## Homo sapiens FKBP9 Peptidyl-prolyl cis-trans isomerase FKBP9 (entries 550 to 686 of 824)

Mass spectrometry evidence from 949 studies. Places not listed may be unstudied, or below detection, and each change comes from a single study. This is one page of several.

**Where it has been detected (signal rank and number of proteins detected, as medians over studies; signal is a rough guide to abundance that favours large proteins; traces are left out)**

- OVCAR-8 cells [rank 3900 of 6000 (1 study)]
- telencephalic organoids [rank 3900 of 5900 (1 study)]
- Mast97 cells [rank 4700 of 8700 (1 study)]
- induced pluripotent stem cells [rank 4600 of 7800 (5 studies, 3900 to 5800)]
- T-REx-293 cells [rank 5000 of 8900 (1 study)]
- PSN1 cells [rank 5300 of 8900 (1 study)]
- KCNR cells [rank 5300 of 8700 (1 study)]
- MAST109 cells [rank 5300 of 8700 (1 study)]
- OPM-2 cells [rank 5300 of 8100 (1 study)]
- JJN-3 cells [rank 5700 of 8400 (1 study)]

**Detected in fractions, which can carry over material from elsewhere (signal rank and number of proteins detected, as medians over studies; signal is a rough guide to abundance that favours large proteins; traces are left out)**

- engineered vascular tissue, soluble extract [rank 240 of 8100 (1 study)]
- fibroblasts, mitochondria-enriched membranes [rank 150 of 3100 (1 study)]
- adipocytes, mitochondria [rank 160 of 2000 (1 study)]
- dermal fibroblasts, microfibrils [rank 64 of 270 (1 study)]
- HEK293T cells, SEC61b-positive ER membrane vesicles [rank 200 of 1700 (1 study)]
- HEK293T cells, REEP5-positive ER membrane vesicles [rank 290 of 3700 (1 study)]
- foreskin fibroblasts, cytoplasm [rank 380 of 5900 (1 study)]
- engineered vascular tissue, ECM-enriched extract (guanidine) [rank 470 of 7800 (1 study)]
- BJ fibroblasts, protein aggregates [rank 210 of 1500 (1 study)]
- fibroblasts, organelles [rank 450 of 6700 (1 study)]
- ASC52telo cells, extracellular vesicles [rank 350 of 3700 (1 study)]
- adipose-derived mesenchymal stromal cells, culture medium [rank 360 of 3700 (2 studies, 220 to 500)]
- fibroblasts, organelles (Homo sapiens with Murine respirovirus) [rank 480 of 6700 (1 study)]
- glioblastoma cells, mitochondria-associated membranes [rank 520 of 7500 (1 study)]
- adipocytes, culture medium [rank 250 of 1600 (1 study)]
- mesenchymal stromal cells, extracellular vesicles [rank 310 of 2200 (1 study)]
- metastatic melanoma tissue, extracellular vesicles [rank 520 of 6000 (1 study)]
- fibroblasts, nucleus [rank 550 of 6600 (1 study)]
- fibroblasts, mitochondria [rank 340 of 2300 (1 study)]
- cancer-associated fibroblasts, culture medium [rank 450 of 4100 (1 study)]
- fibroblasts, nucleus (Homo sapiens with Murine respirovirus) [rank 580 of 6600 (1 study)]
- HEK293F cells, sucrose cushion pellet [rank 360 of 2000 (1 study)]
- IMR-90 cells, soluble fraction [rank 670 of 7100 (1 study)]
- PC-3 cells, membranes [rank 560 of 4600 (1 study)]
- bone marrow mesenchymal stromal cells, culture medium [rank 410 of 1900 (1 study)]
- N/TERT keratinocytes, cell surface [rank 520 of 2800 (1 study)]
- SH-SY5Y cells, cell surface [rank 490 of 2300 (1 study)]
- glioblastoma cells, culture medium [rank 490 of 2300 (1 study)]
- BxPC-3 cells, culture medium [rank 550 of 2600 (1 study)]
- HEK293 cells, mitochondria [rank 940 of 7000 (2 studies, 660 to 1200)]
- MDA-MB-231 cells, membranes [rank 760 of 4300 (1 study)]
- HEK293F cells, cytoplasm [rank 880 of 5700 (1 study)]
- ARPE-19 cells, late endosomes [rank 620 of 2400 (1 study)]
- umbilical vein endothelial cells, mitochondria [rank 700 of 2900 (1 study)]
- NLF cells, plasma membrane [rank 870 of 4300 (1 study)]
- PC-3 cells, extracellular vesicles [rank 810 of 3600 (1 study)]
- stem cells from human exfoliated deciduous teeth, culture medium [rank 620 of 2100 (1 study)]
- HBEC34-KT cells, culture medium [rank 980 of 5000 (1 study)]
- HEK293F cells, microsomes [rank 910 of 3500 (1 study)]
- neuroblastoma xenograft, plasma membrane [rank 1000 of 4500 (1 study)]
- HEK293T cells, microsomes [rank 1200 of 6400 (1 study)]
- pancreatic ductal adenocarcinoma cells, secretome [rank 870 of 3100 (1 study)]
- vascular smooth muscle cells, extracellular vesicles [rank 980 of 3900 (1 study)]
- SW480 cells, culture medium [rank 1200 of 5100 (1 study)]
- NB-EBC1 cells, plasma membrane [rank 1200 of 5000 (1 study)]
- colorectal cancer cell lines, culture medium [rank 1100 of 4100 (1 study)]
- cerebral cortex, microvessels [rank 1500 of 6100 (1 study)]
- Huh7 cells, cytoplasm [rank 1600 of 5700 (1 study)]

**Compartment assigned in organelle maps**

- endoplasmic reticulum [Flp-In 293 cells, MRC-5 cells, fibroblasts, HFFF2 cells, U2OS cells, liver, HEK293 cells, SGBS adipocytes, iNeurons, A549 cells]

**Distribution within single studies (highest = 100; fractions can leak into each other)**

- biliary tract cancer cell lines 100, central nervous system cancer cell lines 92, soft tissue cancer cell lines 68, skin cancer cell lines 63, down to haematopoietic and lymphoid cancer cell lines 10
- HBMEC/ciB cells crude membranes 100, HBMEC/ciB cells plasma membrane 64, hCMEC/D3 cells crude membranes 59, hCMEC/D3 cells plasma membrane 33
- HCC1569 cells 100, BT-549 cells 67, HCC70 cells 67, HCC1937 cells 59, down to LCC2 cells 38
- MDA-MB-157 cells 100, SUM149PT cells 54, CAL-51 cells 44, BT-20 cells 43, down to HCC1419 cells 33
- hepatic stellate cells 100, liver sinusoidal endothelial cells 16, Kupffer cells 2, hepatocytes 1
- foreskin fibroblasts 100, embryoid bodies 11, induced pluripotent stem cells 6
- HT-29 cells 100, RKO cells 31, induced pluripotent stem cells 17
- foreskin fibroblasts 100, embryoid bodies 25, embryonic stem cells 14
- foreskin fibroblasts 100, embryoid bodies 22, embryonic stem cells 13
- SK-MEL-3 cells 100, RPMI-7951 cells 49, G-361 cells 32, SH-4 cells 15, down to A375 cells 8
- CCRF-SB cells 100, HAL-01 cells 43, TMD5 cells 39, COG-LL-356h cells 37, down to MHH-CALL-4 cells 5
- SU.86.86 cells 100, KYSE-270 cells 97, TT cells 72, COR-L24 cells 19
- foreskin fibroblasts 100, 2102Ep cells 2
- iPSC-derived endothelial cells 100, HUVEC 63, induced pluripotent stem cells 5
- SK-N-AS cells 100, CAL-33 cells 92, Jurkat cells 19, HEK293T cells 12
- RPE1 cells 100, U2OS cells 46, HCT116 cells 38, HEK293T cells 20
- SNU-387 cells 100, SNU-182 cells 81, PLC/PRF/5 cells 51, Hep3B cells 30, down to HuH-1 cells 7
- LPS141 cells 100, NCI-H1975 cells 83, SK-MEL-2 cells 66, A431 cells 64, down to K562 cells 12
- cancer-associated fibroblasts culture medium 100, colorectal cancer cell lines culture medium 38, lung cancer cell lines culture medium 31, pancreatic cancer cell lines culture medium 31
- AsPC-1 cells 100, PANC-1 cells 48, SW1990 cells 47, HPAC cells 44, down to Panc 10.05 cells 34
- SNU-387 cells 100, SNU-182 cells 81, PLC/PRF/5 cells 52, Hep3B cells 30, down to HuH-1 cells 8
- astrocytes 100, GIN31 cells 99, GIN8 cells 93, GIN28 cells 46
- GIN31 cells membranes 100, GIN8 cells membranes 75, astrocytes membranes 54, GIN28 cells membranes 40
- pancreatic stellate cells 100, PANC-1 and stellate cell co-culture 35, PANC-1 cells 13
- pancreatic stellate cells 100, PANC-1 and stellate cell co-culture 32, PANC-1 cells 16
- CaOV3 cells 100, SK-OV-3 cells 70, KURAMOCHI cells 66, A2780 cells 46, down to ES-2 cells 22
- fractions of neural stem cells: cytosol 100, whole 87, nucleus 34
- BT-549 cells 100, MCF10A cells 40, MDA-MB-231 cells 20
- fractions of HEK293T cells: REEP5-positive ER membrane vesicles 100, microsomes 17, whole 8
- fractions of HEK293T cells: SEC61b-positive ER membrane vesicles 100, microsomes 21, whole 9
- fractions of aorta: anion exchange early peak 100, anion exchange late peak 13, whole extract 5
- fractions of MDA-MB-231 cells: motile vesicles 100, large extracellular vesicles 57, blebbisomes 43, small extracellular vesicles 2

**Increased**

- 6 Gy irradiation (48 h) vs untreated, in PBRM1 knockout cells, in human 1BR3-hTERT immortalized fibroblasts: 1.9× (n=2)
- gemcitabine (20 nM, 24 h) vs untreated, in human A375 melanoma cells: 1.6× (n=3)
- vemurafenib (24 h) vs untreated, in human A375 melanoma cells: 1.9× (n=3)
- doxycycline-induced EWSR1-FLI1 knockdown vs untreated, in human A673 Ewing sarcoma cells with doxycycline-inducible EWSR1-FLI1 shRNA: 2.4× (n=3)
- osteogenic induction for 14 days vs growth medium (day 0), mock control cells, in human ASC/TERT1 adipose-derived mesenchymal stem cells carrying an empty vector: 2.2× (n=3)
- osteogenic induction for 14 days vs growth medium (day 0), control shRNA cells, in human ASC/TERT1 adipose-derived mesenchymal stem cells carrying a control shRNA vector: 2.1× (n=3)
- EBV infection (4 days) vs uninfected, in primary B cells isolated from human peripheral blood and cultured: 2.5× (n=3)
- EBV infection (7 days) vs uninfected, in primary B cells isolated from human peripheral blood and cultured: 3.4× (n=3)
- EBV infection (14 days) vs uninfected, in primary B cells isolated from human peripheral blood and cultured: 6.4× (n=3)
- EBV infection (28 days) vs uninfected, in primary B cells isolated from human peripheral blood and cultured: 6.9× (n=3)
- BT-549 triple-negative breast cancer cells vs non-tumorigenic MCF-10A cells, in human BT-549 breast cancer cells vs human MCF-10A breast epithelial cells: 2.5× (n=9)
- development group (neonates and infants) vs children and adults, in brain microvessels isolated from post-mortem human cortex: 1.6× (n=10)
- day 25 vs day 0 of differentiation, in human cerebral organoids derived from stem cells: 1.4× (n=4)
- day 43 vs day 0 of differentiation, in human cerebral organoids derived from stem cells: 1.4× (n=4)
- doxycycline-induced EWSR1-FLI1 knockdown vs untreated, in human CHLA-10 Ewing sarcoma cells with doxycycline-inducible EWSR1-FLI1 shRNA: 1.7× (n=3)
- doxycycline-induced EWSR1-ERG knockdown vs untreated, in human CHLA-25 Ewing sarcoma cells with doxycycline-inducible EWSR1-ERG shRNA: 2.2× (n=3)
- primary colorectal cancer tumour vs normal colon tissue, in formalin-fixed paraffin-embedded tissue from colorectal cancer patients: 2.6× (n=16)
- primary colorectal carcinoma vs normal adjacent mucosa, in colon tissue of patients with metastatic colorectal cancer: 2.7× (n=4)
- colorectal cancer tumor vs adjacent normal tissue, in colon tissue from colorectal cancer patients: 1.7× (n=45)
- colorectal cancer vs adenoma, in colorectal carcinoma tissue vs colorectal adenoma tissue: 2.3× (n=30)
- colorectal adenocarcinoma vs matched benign colonic mucosa, in colorectal adenocarcinoma tissue of colorectal cancer patients vs colonic mucosa of colorectal cancer patients: 3.2× (n=15)
- 1% O2 vs 20% O2 for 7 days, in primary human coronary artery endothelial cells cultured for 7 days: 1.8× (n=5)
- STM METTL3 inhibitor vs DMSO, in cultured human cells: 1.5× (n=4)
- embryoid bodies vs iPSCs, in embryoid bodies differentiated from human hi12 iPSCs vs human hi12 induced pluripotent stem cells: 1.5× (n=3)
- embryoid body differentiation vs undifferentiated stem cells, in embryoid bodies differentiated from human H9 embryonic stem cells vs human H9 embryonic stem cells: 1.6× (n=3)
- embryoid body differentiation vs undifferentiated stem cells, in embryoid bodies differentiated from human HS980 embryonic stem cells vs human HS980 embryonic stem cells: 1.6× (n=3)
- doxycycline-induced EWSR1-FLI1 knockdown vs untreated, in human EW-22 Ewing sarcoma cells with doxycycline-inducible EWSR1-FLI1 shRNA: 2.1× (n=3)
- doxycycline-induced EWSR1-FLI1 knockdown vs untreated, in human EW-7 Ewing sarcoma cells with doxycycline-inducible EWSR1-FLI1 shRNA: 1.6× (n=3)
- YRDC knockdown vs control knockdown, both in high threonine medium, in human GSC456 glioblastoma stem cells: 1.4× (n=4)
- gefitinib-resistant HCC827/GR vs parental HCC827, in human HCC827 lung adenocarcinoma cells: 3.6× (n=3)
- HA-tagged Orf9b expression vs mock, in TOM70 knockdown cells, in human HEK293 cells grown on galactose medium: quantified only in KD Orf9b (n=4)
- ATP5F1B knockout vs wild type, in human HEK293 cells: 1.7× (n=3)
- chronic heat stress 39 °C for 4 days vs 37 °C, wild type, in human HEK293T cells: 1.5× (n=3)
- vaccinia virus infection (18 h) vs mock, in human HFFF-TERT fibroblasts, cell-surface glycoprotein enrichment: 2.3× (n=2)
- RSL3 vs vehicle (DMSO), in human HT-1080 fibrosarcoma cells: 1.3× (n=3)
- replicative senescent vs proliferative, in NP-40-insoluble fraction of human IMR90 lung fibroblasts: 1.6× (n=4)
- replicative senescent vs proliferative, both ATP-supplemented, in NP-40-insoluble fraction of human IMR90 lung fibroblasts: 1.9× (n=4)
- serum starvation (0.01% FBS, 1 day) vs complete medium, in proliferative early-passage human IMR90 lung fibroblasts: 1.8× (n=3)
- induced hepatocytes vs iPSCs, both control, in induced hepatocytes differentiated from human iPSCs in culture vs human induced pluripotent stem cells: quantified only in iHep control (n=5)
- Ngn2-induced neurons (18 days) vs hiPSCs, in human hiPSC-derived Ngn2-induced neurons vs human hiPSCs: 9.5× (n=2)
- day 1 vs day 0 of neuronal differentiation, in H9 human embryonic stem cells differentiating into induced neurons by NGN2 induction: 1.6× (n=2)
- day 2 vs day 0 of neuronal differentiation, in H9 human embryonic stem cells differentiating into induced neurons by NGN2 induction: 3.6× (n=2)
- day 4 vs day 0 of neuronal differentiation, in H9 human embryonic stem cells differentiating into induced neurons by NGN2 induction: 4.6× (n=2)
- day 6 vs day 0 of neuronal differentiation, in H9 human embryonic stem cells differentiating into induced neurons by NGN2 induction: 6.1× (n=2); this study has 3 more such comparisons
- day 7 of neuronal induction vs undifferentiated iPSCs, in human iPSC-derived cells carrying doxycycline-inducible NGN2, cultured feeder-free: 4.2× (n=3)
- day 14 of neuronal induction vs undifferentiated iPSCs, in human iPSC-derived cells carrying doxycycline-inducible NGN2, cultured feeder-free: 3.2× (n=3)